Bacillus subtilis yckD (Uncharacterized protein YckD)

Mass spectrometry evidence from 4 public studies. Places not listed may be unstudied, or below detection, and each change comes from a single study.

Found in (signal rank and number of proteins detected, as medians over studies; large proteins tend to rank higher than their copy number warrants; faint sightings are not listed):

- endospores — #81 of 140 (1 study)
- spores — #490 of 1500 (2 studies, 220 to 750)
- spores and germinating cells — #540 of 1500 (1 study)